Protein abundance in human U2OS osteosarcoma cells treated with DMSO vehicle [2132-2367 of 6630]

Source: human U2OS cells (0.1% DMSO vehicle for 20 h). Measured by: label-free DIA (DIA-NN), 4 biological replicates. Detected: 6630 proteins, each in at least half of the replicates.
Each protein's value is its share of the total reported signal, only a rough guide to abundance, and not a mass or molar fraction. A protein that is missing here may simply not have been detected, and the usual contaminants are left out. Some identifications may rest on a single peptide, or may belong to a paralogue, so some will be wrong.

NDRG1 (Protein NDRG1) [Q92597]: 76 ppm; TBC1D4 (TBC1 domain family member 4) [O60343]: 76 ppm; DTD1 (D-aminoacyl-tRNA deacylase 1) [Q8TEA8]: 76 ppm; NLRP12 (NACHT, LRR and PYD domains-containing protein 12) [P59046]: 76 ppm; JTB (Protein JTB) [O76095]: 76 ppm; BOLA2 (BolA-like protein 2) [Q9H3K6]: 76 ppm; OCLN (Occludin) [Q16625]: 76 ppm; WNK1 (Serine/threonine-protein kinase WNK1) [Q9H4A3]: 76 ppm; CRMP1 (Dihydropyrimidinase-related protein 1) [Q14194]: 76 ppm; PNN (Pinin) [Q9H307]: 76 ppm; VPS28 (Vacuolar protein sorting-associated protein 28 homolog) [Q9UK41]: 76 ppm; PPP1R10 (Serine/threonine-protein phosphatase 1 regulatory subunit 10) [Q96QC0]: 76 ppm; MRPL53 (Large ribosomal subunit protein mL53) [Q96EL3]: 76 ppm.
MPDU1 (Mannose-P-dolichol utilization defect 1 protein) [O75352]: 76 ppm; DLGAP4 (Disks large-associated protein 4) [Q9Y2H0]: 76 ppm; ANAPC1 (Anaphase-promoting complex subunit 1) [Q9H1A4]: 76 ppm; NMD3 (60S ribosomal export protein NMD3) [Q96D46]: 76 ppm; PPP3R1 (Calcineurin subunit B type 1) [P63098]: 75 ppm; HMGCL (Hydroxymethylglutaryl-CoA lyase, mitochondrial) [P35914]: 75 ppm; DAGLB (Diacylglycerol lipase-beta) [Q8NCG7]: 75 ppm; LSM14B (Protein LSM14 homolog B) [Q9BX40]: 75 ppm; IVD (Isovaleryl-CoA dehydrogenase, mitochondrial) [P26440]: 75 ppm; SLC25A11 (Mitochondrial 2-oxoglutarate/malate carrier protein) [Q02978]: 75 ppm; FAM114A2 (Protein FAM114A2) [Q9NRY5]: 75 ppm; PIN4 (Peptidyl-prolyl cis-trans isomerase NIMA-interacting 4) [Q9Y237]: 75 ppm; SLC52A2 (Solute carrier family 52, riboflavin transporter, member 2) [Q9HAB3]: 75 ppm.
POLR2C (DNA-directed RNA polymerase II subunit RPB3) [P19387]: 75 ppm; DNAJB12 (DnaJ homolog subfamily B member 12) [Q9NXW2]: 75 ppm; ASH2L (Set1/Ash2 histone methyltransferase complex subunit ASH2) [Q9UBL3]: 75 ppm; LARS2 (Leucine--tRNA ligase, mitochondrial) [Q15031]: 75 ppm; RALA (Ras-related protein Ral-A) [P11233]: 75 ppm; CDCA3 (Cell division cycle-associated protein 3) [Q99618]: 75 ppm; SPARC (SPARC) [P09486]: 75 ppm; ATP6V1C1 (V-type proton ATPase subunit C 1) [P21283]: 75 ppm; TRABD (TraB domain-containing protein) [Q9H4I3]: 75 ppm; GPAA1 (GPI-anchor transamidase component GPAA1) [O43292]: 75 ppm; XPO7 (Exportin-7) [Q9UIA9]: 75 ppm; HDHD5 (Haloacid dehalogenase-like hydrolase domain-containing 5) [Q9BXW7]: 75 ppm; XRN1 (5'-3' exoribonuclease 1) [Q8IZH2]: 74 ppm.
CAPG (Macrophage-capping protein) [P40121]: 74 ppm; IDH2 (Isocitrate dehydrogenase [NADP], mitochondrial) [P48735]: 74 ppm; KCTD14 (BTB/POZ domain-containing protein KCTD14) [Q9BQ13]: 74 ppm; EXOC5 (Exocyst complex component 5) [O00471]: 74 ppm; DARS2 (Aspartate--tRNA ligase, mitochondrial) [Q6PI48]: 74 ppm; EIF4A2 (Eukaryotic initiation factor 4A-II) [Q14240]: 74 ppm; LRRC47 (Leucine-rich repeat-containing protein 47) [Q8N1G4]: 74 ppm; SLC2A1 (Solute carrier family 2, facilitated glucose transporter member 1) [P11166]: 74 ppm; GPRIN1 (G protein-regulated inducer of neurite outgrowth 1) [Q7Z2K8]: 74 ppm; ADNP (Activity-dependent neuroprotector homeobox protein) [Q9H2P0]: 74 ppm; AAMDC (Mth938 domain-containing protein) [Q9H7C9]: 74 ppm; MYL9 (Myosin regulatory light polypeptide 9) [P24844]: 74 ppm; GMPPA (Mannose-1-phosphate guanylyltransferase regulatory subunit alpha) [Q96IJ6]: 74 ppm.
PRKAR1A (cAMP-dependent protein kinase type I-alpha regulatory subunit) [P10644]: 74 ppm; EIF1 (Eukaryotic translation initiation factor 1) [P41567]: 74 ppm; FAM98A (Protein FAM98A) [Q8NCA5]: 74 ppm; EIF2B3 (Translation initiation factor eIF2B subunit gamma) [Q9NR50]: 74 ppm; COPS8 (COP9 signalosome complex subunit 8) [Q99627]: 74 ppm; DDAH1 (N(G),N(G)-dimethylarginine dimethylaminohydrolase 1) [O94760]: 74 ppm; SNX15 (Sorting nexin-15) [Q9NRS6]: 74 ppm; NOP10 (H/ACA ribonucleoprotein complex subunit 3) [Q9NPE3]: 74 ppm; MRPL45 (Large ribosomal subunit protein mL45) [Q9BRJ2]: 74 ppm; CHTOP (Chromatin target of PRMT1 protein) [Q9Y3Y2]: 74 ppm; FIS1 (Mitochondrial fission 1 protein) [Q9Y3D6]: 74 ppm; TPST2 (Protein-tyrosine sulfotransferase 2) [O60704]: 73 ppm; AP3S1 (AP-3 complex subunit sigma-1) [Q92572]: 73 ppm.
SELENOT (Thioredoxin reductase-like selenoprotein T) [P62341]: 73 ppm; CASP3 (Caspase-3) [P42574]: 73 ppm; OSTF1 (Osteoclast-stimulating factor 1) [Q92882]: 73 ppm; EHD4 (EH domain-containing protein 4) [Q9H223]: 73 ppm; GOLIM4 (Golgi integral membrane protein 4) [O00461]: 73 ppm; CHMP3 (Charged multivesicular body protein 3) [Q9Y3E7]: 73 ppm; ADA (Adenosine deaminase) [P00813]: 73 ppm; ZPR1 (Zinc finger protein ZPR1) [O75312]: 73 ppm; HSDL1 (Inactive hydroxysteroid dehydrogenase-like protein 1) [Q3SXM5]: 73 ppm; PON2 (Serum paraoxonase/arylesterase 2) [Q15165]: 73 ppm; KPNA4 (Importin subunit alpha-3) [O00629]: 73 ppm; SAFB2 (Scaffold attachment factor B2) [Q14151]: 73 ppm; KLC4 (Kinesin light chain 4) [Q9NSK0]: 73 ppm.
QRICH1 (Transcriptional regulator QRICH1) [Q2TAL8]: 73 ppm; HIBCH (3-hydroxyisobutyryl-CoA hydrolase, mitochondrial) [Q6NVY1]: 73 ppm; C8orf33 (UPF0488 protein C8orf33) [Q9H7E9]: 73 ppm; POLR1G (DNA-directed RNA polymerase I subunit RPA34) [O15446]: 73 ppm; MRPL1 (Large ribosomal subunit protein uL1m) [Q9BYD6]: 73 ppm; SAP18 (Histone deacetylase complex subunit SAP18) [O00422]: 73 ppm; SELENOI (Ethanolaminephosphotransferase 1) [Q9C0D9]: 73 ppm; SLC35F6 (Solute carrier family 35 member F6) [Q8N357]: 72 ppm; KLC2 (Kinesin light chain 2) [Q9H0B6]: 72 ppm; NFS1 (Cysteine desulfurase) [Q9Y697]: 72 ppm; PCIF1 (mRNA (2'-O-methyladenosine-N(6)-)-methyltransferase) [Q9H4Z3]: 72 ppm; SMYD5 (Protein-lysine N-trimethyltransferase SMYD5) [Q6GMV2]: 72 ppm; TIMM10 (Mitochondrial import inner membrane translocase subunit Tim10) [P62072]: 72 ppm.
BMI1 (Polycomb complex protein BMI-1) [P35226]: 72 ppm; AIFM2 (Ferroptosis suppressor protein 1) [Q9BRQ8]: 72 ppm; VPS25 (Vacuolar protein-sorting-associated protein 25) [Q9BRG1]: 72 ppm; TUBG1 (Tubulin gamma-1 chain) [P23258]: 72 ppm; PRNP: 72 ppm; DCHS2 (Protocadherin-23) [Q6V1P9]: 72 ppm; MAPKAPK3 (MAP kinase-activated protein kinase 3) [Q16644]: 72 ppm; GPKOW (G-patch domain and KOW motifs-containing protein) [Q92917]: 72 ppm; ADAM17 (Disintegrin and metalloproteinase domain-containing protein 17) [P78536]: 72 ppm; PES1 (Pescadillo homolog) [O00541]: 72 ppm; ATP6AP1 (V-type proton ATPase subunit S1) [Q15904]: 72 ppm; ARID1B (AT-rich interactive domain-containing protein 1B) [Q8NFD5]: 72 ppm; PLGRKT (Plasminogen receptor (KT)) [Q9HBL7]: 72 ppm.
CUX1: 72 ppm; CD276 (CD276 antigen) [Q5ZPR3]: 71 ppm; LAMB1 (Laminin subunit beta-1) [P07942]: 71 ppm; MED12 (Mediator of RNA polymerase II transcription subunit 12) [Q93074]: 71 ppm; BOP1 (Ribosome biogenesis protein BOP1) [Q14137]: 71 ppm; TEDC1 (Tubulin epsilon and delta complex protein 1) [Q86SX3]: 71 ppm; NUDT2 (Bis(5'-nucleosyl)-tetraphosphatase [asymmetrical]) [P50583]: 71 ppm; THBS1 (Thrombospondin-1) [P07996]: 71 ppm; UBR5 (E3 ubiquitin-protein ligase UBR5) [O95071]: 71 ppm; MAP7D1 (MAP7 domain-containing protein 1) [Q3KQU3]: 71 ppm; SNAP23 (Synaptosomal-associated protein 23) [O00161]: 71 ppm; WDR11 (WD repeat-containing protein 11) [Q9BZH6]: 71 ppm; ASCC3 (Activating signal cointegrator 1 complex subunit 3) [Q8N3C0]: 71 ppm.
KIAA1217 (Sickle tail protein homolog) [Q5T5P2]: 71 ppm; SHMT1 (Serine hydroxymethyltransferase, cytosolic) [P34896]: 71 ppm; ERAP1 (Endoplasmic reticulum aminopeptidase 1) [Q9NZ08]: 71 ppm; PDCD4 (Programmed cell death protein 4) [Q53EL6]: 71 ppm; SSU72 (RNA polymerase II subunit A C-terminal domain phosphatase SSU72) [Q9NP77]: 71 ppm; SLK (STE20-like serine/threonine-protein kinase) [Q9H2G2]: 71 ppm; HTRA2 (Serine protease HTRA2, mitochondrial) [O43464]: 71 ppm; SLC30A1 (Proton-coupled zinc antiporter SLC30A1) [Q9Y6M5]: 71 ppm; CERS2 (Ceramide synthase 2) [Q96G23]: 71 ppm; STUB1 (E3 ubiquitin-protein ligase CHIP) [Q9UNE7]: 71 ppm; SLC7A1 (High affinity cationic amino acid transporter 1) [P30825]: 71 ppm; DYNLT1 (Dynein light chain Tctex-type 1) [P63172]: 71 ppm; OPLAH (5-oxoprolinase) [O14841]: 71 ppm.
HS2ST1 (Heparan sulfate 2-O-sulfotransferase 1) [Q7LGA3]: 70 ppm; KIF4A (Chromosome-associated kinesin KIF4A) [O95239]: 70 ppm; TMEM41B (Transmembrane protein 41B) [Q5BJD5]: 70 ppm; NCAPG (Condensin complex subunit 3) [Q9BPX3]: 70 ppm; PEX14 (Peroxisomal membrane protein PEX14) [O75381]: 70 ppm; PEF1 (Peflin) [Q9UBV8]: 70 ppm; APIP (Methylthioribulose-1-phosphate dehydratase) [Q96GX9]: 70 ppm; COPG2 (Coatomer subunit gamma-2) [Q9UBF2]: 70 ppm; GALNT1 (Polypeptide N-acetylgalactosaminyltransferase 1) [Q10472]: 70 ppm; SCARB1 (Scavenger receptor class B member 1) [Q8WTV0]: 70 ppm; FUNDC2 (FUN14 domain-containing protein 2) [Q9BWH2]: 70 ppm; PACSIN3 (Protein kinase C and casein kinase substrate in neurons protein 3) [Q9UKS6]: 70 ppm; TMEM165 (Putative divalent cation/proton antiporter TMEM165) [Q9HC07]: 70 ppm.
VTI1B (Vesicle transport through interaction with t-SNAREs homolog 1B) [Q9UEU0]: 70 ppm; C8orf82 (UPF0598 protein C8orf82) [Q6P1X6]: 70 ppm; MRC2 (C-type mannose receptor 2) [Q9UBG0]: 70 ppm; XPOT (Exportin-T) [O43592]: 70 ppm; MRPL43 (Large ribosomal subunit protein mL43) [Q8N983]: 70 ppm; MYCBP (c-Myc-binding protein) [Q99417]: 70 ppm; ME2 (NAD-dependent malic enzyme, mitochondrial) [P23368]: 70 ppm; ECHDC1 (Ethylmalonyl-CoA decarboxylase) [Q9NTX5]: 70 ppm; VPS26B (Vacuolar protein sorting-associated protein 26B) [Q4G0F5]: 70 ppm; PAM16 (Mitochondrial import inner membrane translocase subunit TIM16) [Q9Y3D7]: 70 ppm; DDX19A (ATP-dependent RNA helicase DDX19A) [Q9NUU7]: 70 ppm; ACTR10 (Actin-related protein 10) [Q9NZ32]: 70 ppm; SSRP1 (FACT complex subunit SSRP1) [Q08945]: 69 ppm.
CIAO1 (Probable cytosolic iron-sulfur protein assembly protein CIAO1) [O76071]: 69 ppm; ARMT1 (Damage-control phosphatase ARMT1) [Q9H993]: 69 ppm; PPP1R8 (Nuclear inhibitor of protein phosphatase 1) [Q12972]: 69 ppm; MRPL41 (Large ribosomal subunit protein mL41) [Q8IXM3]: 69 ppm; MOV10 (Helicase MOV-10) [Q9HCE1]: 69 ppm; ADAM10 (Disintegrin and metalloproteinase domain-containing protein 10) [O14672]: 69 ppm; QNG1 (Queuosine 5'-phosphate N-glycosylase/hydrolase) [Q5T6V5]: 69 ppm; ELP4 (Elongator complex protein 4) [Q96EB1]: 69 ppm; TRIM32 (E3 ubiquitin-protein ligase TRIM32) [Q13049]: 69 ppm; POFUT1 (GDP-fucose protein O-fucosyltransferase 1) [Q9H488]: 69 ppm; PTPN1 (Tyrosine-protein phosphatase non-receptor type 1) [P18031]: 69 ppm; NUP188 (Nucleoporin NUP188) [Q5SRE5]: 69 ppm; BYSL (Bystin) [Q13895]: 69 ppm.
CACNA2D1 (Voltage-dependent calcium channel subunit alpha-2/delta-1) [P54289]: 69 ppm; LUC7L3 (Luc7-like protein 3) [O95232]: 69 ppm; DNAJC13 (DnaJ homolog subfamily C member 13) [O75165]: 69 ppm; ITGA6 (Integrin alpha-6) [P23229]: 69 ppm; ENPP1 (Ectonucleotide pyrophosphatase/phosphodiesterase family member 1) [P22413]: 69 ppm; SLTM (SAFB-like transcription modulator) [Q9NWH9]: 69 ppm; SMARCA4 (SWI/SNF-related matrix-associated actin-dependent regulator of chromatin subfamily A member 4) [P51532]: 69 ppm; POLR2L (DNA-directed RNA polymerases I, II, and III subunit RPABC5) [P62875]: 69 ppm; POLE4 (DNA polymerase epsilon subunit 4) [Q9NR33]: 68 ppm; FTSJ3 (pre-rRNA 2'-O-ribose RNA methyltransferase FTSJ3) [Q8IY81]: 68 ppm; UQCRB (Cytochrome b-c1 complex subunit 7) [P14927]: 68 ppm; PRPF3 (U4/U6 small nuclear ribonucleoprotein Prp3) [O43395]: 68 ppm; BUD31 (Protein BUD31 homolog) [P41223]: 68 ppm.
MISP (Mitotic interactor and substrate of PLK1) [Q8IVT2]: 68 ppm; SUPT5H (Transcription elongation factor SPT5) [O00267]: 68 ppm; MYADM (Myeloid-associated differentiation marker) [Q96S97]: 68 ppm; TM9SF2 (Transmembrane 9 superfamily member 2) [Q99805]: 68 ppm; NLRP13 (NACHT, LRR and PYD domains-containing protein 13) [Q86W25]: 68 ppm; ILKAP (Integrin-linked kinase-associated serine/threonine phosphatase 2C) [Q9H0C8]: 68 ppm; METTL5 (rRNA N(6)-adenosine-methyltransferase METTL5) [Q9NRN9]: 68 ppm; IVNS1ABP (Influenza virus NS1A-binding protein) [Q9Y6Y0]: 68 ppm; MPRIP (Myosin phosphatase Rho-interacting protein) [Q6WCQ1]: 68 ppm; RBM15 (RNA-binding protein 15) [Q96T37]: 68 ppm; MSRA (Mitochondrial peptide methionine sulfoxide reductase) [Q9UJ68]: 68 ppm; CXADR (Coxsackievirus and adenovirus receptor) [P78310]: 68 ppm; YTHDF2 (YTH domain-containing family protein 2) [Q9Y5A9]: 68 ppm.
ACOT9 (Acyl-coenzyme A thioesterase 9, mitochondrial) [Q9Y305]: 68 ppm; NAT10 (RNA cytidine acetyltransferase) [Q9H0A0]: 68 ppm; PHPT1 (14 kDa phosphohistidine phosphatase) [Q9NRX4]: 68 ppm; SMARCC2 (SWI/SNF complex subunit SMARCC2) [Q8TAQ2]: 68 ppm; PAFAH1B2 (Platelet-activating factor acetylhydrolase IB subunit alpha2) [P68402]: 68 ppm; SERF2 (Small EDRK-rich factor 2) [P84101]: 67 ppm; VRK2 (Serine/threonine-protein kinase VRK2) [Q86Y07]: 67 ppm; NOP2 (28S rRNA (cytosine(4447)-C(5))-methyltransferase) [P46087]: 67 ppm; MAVS (Mitochondrial antiviral-signaling protein) [Q7Z434]: 67 ppm; MYLK (Myosin light chain kinase, smooth muscle) [Q15746]: 67 ppm; TRIP13 (Pachytene checkpoint protein 2 homolog) [Q15645]: 67 ppm; ATP6V0D1 (V-type proton ATPase subunit d 1) [P61421]: 67 ppm; FTSJ1 (tRNA (cytidine(32)/guanosine(34)-2'-O)-methyltransferase) [Q9UET6]: 67 ppm.
NDUFA9 (NADH dehydrogenase [ubiquinone] 1 alpha subcomplex subunit 9, mitochondrial) [Q16795]: 67 ppm; URM1 (Ubiquitin-related modifier 1) [Q9BTM9]: 67 ppm; WFS1 (Wolframin) [O76024]: 67 ppm; PSME3IP1 (PSME3-interacting protein) [Q9GZU8]: 67 ppm; ACY1 (Aminoacylase-1) [Q03154]: 67 ppm; NECTIN2 (Nectin-2) [Q92692]: 67 ppm; MRPS7 (Small ribosomal subunit protein uS7m) [Q9Y2R9]: 67 ppm; C12orf57 (Protein C10) [Q99622]: 67 ppm; GPATCH11 (G patch domain-containing protein 11) [Q8N954]: 67 ppm; ACAD9 (Complex I assembly factor ACAD9, mitochondrial) [Q9H845]: 67 ppm; VPS13C (Intermembrane lipid transfer protein VPS13C) [Q709C8]: 67 ppm; LAS1L (Ribosomal biogenesis protein LAS1L) [Q9Y4W2]: 67 ppm; QPCTL (Glutaminyl-peptide cyclotransferase-like protein) [Q9NXS2]: 67 ppm.
RAB3GAP2 (Rab3 GTPase-activating protein non-catalytic subunit) [Q9H2M9]: 66 ppm; EBNA1BP2 (Probable rRNA-processing protein EBP2) [Q99848]: 66 ppm; YRDC (Threonylcarbamoyl-AMP synthase) [Q86U90]: 66 ppm; RNF181 (E3 ubiquitin-protein ligase RNF181) [Q9P0P0]: 66 ppm; CTTNBP2NL (CTTNBP2 N-terminal-like protein) [Q9P2B4]: 66 ppm; TMED4 (Transmembrane emp24 domain-containing protein 4) [Q7Z7H5]: 66 ppm; SDCBP (Syntenin-1) [O00560]: 66 ppm; MRRF (Ribosome-recycling factor, mitochondrial) [Q96E11]: 66 ppm; NCK2 (Cytoplasmic protein NCK2) [O43639]: 66 ppm; DPYSL4 (Dihydropyrimidinase-related protein 4) [O14531]: 66 ppm; MRPL17 (Large ribosomal subunit protein bL17m) [Q9NRX2]: 66 ppm; MAP4K5 (Mitogen-activated protein kinase kinase kinase kinase 5) [Q9Y4K4]: 66 ppm; THOP1 (Thimet oligopeptidase) [P52888]: 66 ppm.
ATP5MJ (ATP synthase F(0) complex subunit j, mitochondrial) [P56378]: 66 ppm; DHX30 (ATP-dependent RNA helicase DHX30) [Q7L2E3]: 66 ppm.